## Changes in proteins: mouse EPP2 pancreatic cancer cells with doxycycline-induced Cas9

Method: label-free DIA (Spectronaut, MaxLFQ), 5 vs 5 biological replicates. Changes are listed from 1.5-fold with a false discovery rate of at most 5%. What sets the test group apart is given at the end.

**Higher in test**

| symbol | protein id | protein name | fold change | same direction in |
| --- | --- | --- | --- | --- |
| Anxa8 | O35640 | Annexin A8 | 4.7-fold | 5/5 |
| Acta2 | P62737 | Actin, aortic smooth muscle | 4.2-fold | 5/5 |
| Adh7 | Q64437 | All-trans-retinol dehydrogenase [NAD(+)] ADH7 | 3.7-fold | 5/5 |
| Aldh1l2 | Q8K009 | Mitochondrial 10-formyltetrahydrofolate dehydrogenase | 3.3-fold | 5/5 |
| Tbc1d2 | B1AVH7 | TBC1 domain family member 2A | 3-fold | 4/4 |
| Ugt1a7 | Q6ZQM8 | UDP-glucuronosyltransferase 1A7 | 2.7-fold | 5/5 |
| Col18a1 | P39061 | Collagen alpha-1(XVIII) chain | 2.6-fold | 5/5 |
| Fhl1 | P97447 | Four and a half LIM domains protein 1 | 2.5-fold | 5/5 |
| Selenoh | Q3UQA7 | Selenoprotein H | 2.2-fold | 5/5 |
| Fbln2 | P37889 | Fibulin-2 | 2.2-fold | 5/5 |
| Cav1 | P49817 | Caveolin-1 | 2.1-fold | 5/5 |
| Cth | Q8VCN5 | Cystathionine gamma-lyase | 2.1-fold | 5/5 |
| Gpx1 | P11352 | Glutathione peroxidase 1 | 2-fold | 5/5 |
| Evc | P57680 | EvC complex member EVC | 2-fold | 4/4 |
| Acot2 | Q9QYR9 | Acyl-coenzyme A thioesterase 2, mitochondrial | 2-fold | 5/5 |
| Kctd12 | Q6WVG3 | BTB/POZ domain-containing protein KCTD12 | 2-fold | 5/5 |
| Palld | Q9ET54 | Palladin | 1.9-fold | 5/5 |
| Cavin2 | Q63918 | Caveolae-associated protein 2 | 1.9-fold | 5/5 |
| Pcdh19 | Q80TF3 | Protocadherin-19 | 1.9-fold | 5/5 |
| Psph | Q99LS3 | Phosphoserine phosphatase | 1.9-fold | 5/5 |
| Cavin4 | A2AMM0 | Caveolae-associated protein 4 | 1.8-fold | 5/5 |
| Uggt2 | E9Q4X2 | UDP-glucose glycoprotein glucosyltransferase 2 | 1.8-fold | 5/5 |
| Sphk1 | Q8CI15 | Sphingosine kinase 1 | 1.8-fold | 5/5 |
| Lgals7 | O54974 | Galectin-7 | 1.8-fold | 5/5 |
| Irs1 | P35569 | Insulin receptor substrate 1 | 1.7-fold | 5/5 |
| Akr1a1 | Q9JII6 | Aldo-keto reductase family 1 member A1 | 1.7-fold | 5/5 |
| Stat1 | P42225 | Signal transducer and activator of transcription 1 | 1.7-fold | 5/5 |
| Endod1 | Q8C522 | Endonuclease domain-containing 1 protein | 1.7-fold | 5/5 |
| Crip1 | P63254 | Cysteine-rich protein 1 | 1.7-fold | 5/5 |
| Htra1 | Q9R118 | Serine protease HTRA1 | 1.7-fold | 5/5 |
| Calu | O35887 | Calumenin | 1.7-fold | 5/5 |
| Pon2 | Q62086 | Serum paraoxonase/arylesterase 2 | 1.6-fold | 5/5 |
| Anxa3 | O35639 | Annexin A3 | 1.6-fold | 5/5 |
| Aars1 | Q8BGQ7 | Alanine--tRNA ligase, cytoplasmic | 1.6-fold | 5/5 |
| Spp1 | P10923 | Osteopontin | 1.6-fold | 5/5 |
| Col5a1 | O88207 | Collagen alpha-1(V) chain | 1.6-fold | 5/5 |
| Ncam1 | P13595 | Neural cell adhesion molecule 1 | 1.6-fold | 5/5 |
| Eif4a2 | P10630 | Eukaryotic initiation factor 4A-II | 1.6-fold | 5/5 |
| Serpinf1 | P97298 | Pigment epithelium-derived factor | 1.6-fold | 5/5 |
| Ehd2 | Q8BH64 | EH domain-containing protein 2 | 1.6-fold | 5/5 |
| Baiap2l1 | Q9DBJ3 | BAR/IMD domain-containing adapter protein 2-like 1 | 1.6-fold | 5/5 |
| Asns | Q61024 | Asparagine synthetase [glutamine-hydrolyzing] | 1.6-fold | 5/5 |
| Serpinh1 | P19324 | Serpin H1 | 1.6-fold | 5/5 |
| Mocs2 | Q9Z223 | Molybdopterin synthase catalytic subunit | 1.6-fold | 5/5 |
| Ppm1l | Q8BHN0 | Protein phosphatase 1L | 1.6-fold | 5/5 |
| Tnc | Q80YX1 | Tenascin | 1.6-fold | 5/5 |
| Cdr2l | A2A6T1 | Cerebellar degeneration-related protein 2-like | 1.6-fold | 5/5 |
| Fhl2 | O70433 | Four and a half LIM domains protein 2 | 1.6-fold | 5/5 |
| Aldh3a2 | P47740 | Aldehyde dehydrogenase family 3 member A2 | 1.5-fold | 5/5 |
| Errfi1 | Q99JZ7 | ERBB receptor feedback inhibitor 1 | 1.5-fold | 5/5 |
| Cavin1 | O54724 | Caveolae-associated protein 1 | 1.5-fold | 5/5 |
| Sparc | P07214 | SPARC | 1.5-fold | 5/5 |
| Plekhf1 | Q3TB82 | Pleckstrin homology domain-containing family F member 1 | 1.5-fold | 5/5 |
| Pcolce | Q61398 | Procollagen C-endopeptidase enhancer 1 | 1.5-fold | 5/5 |
| Tpbg | Q9Z0L0 | Trophoblast glycoprotein | 1.5-fold | 5/5 |
| Csrp2 | P97314 | Cysteine and glycine-rich protein 2 | 1.5-fold | 5/5 |
| Prxl2c | Q9D1A0 | Peroxiredoxin-like 2C | 1.5-fold | 5/5 |

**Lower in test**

| gene name | accession | description | fold change | same direction in |
| --- | --- | --- | --- | --- |
| Ctu1 | Q99J10 | Cytoplasmic tRNA 2-thiolation protein 1 | 5.9-fold | 5/5 |
| Ctu2 | Q3U308 | Cytoplasmic tRNA 2-thiolation protein 2 | 2.1-fold | 5/5 |
| Fam136a | Q9CR98 | Protein FAM136A | 1.8-fold | 5/5 |
| Hspb1 | P14602 | Heat shock protein beta-1 | 1.8-fold | 5/5 |
| Frg1 | P97376 | Protein FRG1 | 1.7-fold | 5/5 |
| Tst | P52196 | Thiosulfate sulfurtransferase | 1.7-fold | 5/5 |
| Mki67 | E9PVX6 | Proliferation marker protein Ki-67 | 1.7-fold | 5/5 |
| Eif3j1 | Q3UGC7 | Eukaryotic translation initiation factor 3 subunit J-A | 1.7-fold | 5/5 |
| Utp11 | Q9CZJ1 | Probable U3 small nucleolar RNA-associated protein 11 | 1.7-fold | 5/5 |
| Mis18bp1 | Q80WQ8 | Mis18-binding protein 1 | 1.7-fold | 5/5 |
| Tceanc2 | Q8R2M0 | Transcription elongation factor A N-terminal and central domain-containing protein 2 | 1.6-fold | 5/5 |
| Trit1 | Q80UN9 | tRNA dimethylallyltransferase | 1.6-fold | 5/5 |
| Ivns1abp | Q920Q8 | Influenza virus NS1A-binding protein homolog | 1.6-fold | 5/5 |
| Zfc3h1 | B2RT41 | Zinc finger, C3H1-type containing | 1.6-fold | 5/5 |
| Nifk | Q91VE6 | MKI67 FHA domain-interacting nucleolar phosphoprotein | 1.6-fold | 5/5 |
| Cwc27 | Q3TKY6 | Spliceosome-associated protein CWC27 homolog | 1.6-fold | 5/5 |
| Rsl1d1 | Q8BVY0 | Ribosomal L1 domain-containing protein 1 | 1.6-fold | 5/5 |
| Gls2 | Q571F8 | Glutaminase liver isoform, mitochondrial | 1.6-fold | 5/5 |
| Paox | Q8C0L6 | Peroxisomal N(1)-acetyl-spermine/spermidine oxidase | 1.6-fold | 5/5 |
| Tfap2a | P34056 | Transcription factor AP-2-alpha | 1.6-fold | 5/5 |
| Pold3 | Q9EQ28 | DNA polymerase delta subunit 3 | 1.5-fold | 5/5 |
| Aspm | Q8CJ27 | Abnormal spindle-like microcephaly-associated protein homolog | 1.5-fold | 5/5 |
| Jpt1 | P97825 | Jupiter microtubule associated homolog 1 | 1.5-fold | 5/5 |
| Ndufaf6 | A2AIL4 | NADH dehydrogenase (ubiquinone) complex I, assembly factor 6 | 1.5-fold | 5/5 |
| Mettl26 | Q9DCS2 | Methyltransferase-like 26 | 1.5-fold | 5/5 |
| Dhx40 | Q6PE54 | Probable ATP-dependent RNA helicase DHX40 | 1.5-fold | 5/5 |

The comparison: Ctu1 knockout vs control, both DMSO. Ctu1 was knocked out in mouse EPP2 pancreatic cancer cells by doxycycline induction of Cas9 for 4 days in cells carrying a Ctu1 guide RNA. Cells with a control guide served as the comparison, and both were treated with DMSO for 40 hours. Ctu1 works with Ctu2 to add a sulfur to uridine 34 of lysine, glutamine and glutamate tRNAs, a wobble modification that supports efficient decoding.

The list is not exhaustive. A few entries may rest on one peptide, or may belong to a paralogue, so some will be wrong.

Ctu1 is strongly reduced and its partner Ctu2 falls about two-fold, as expected when one subunit of a complex is lost. Among the increased proteins are Aldh1l2, Cth and Psph, enzymes of one-carbon, cysteine and serine metabolism that are typical targets of the amino-acid stress response. Smooth-muscle actin, caveolin-1 and fibulin-2 also rise.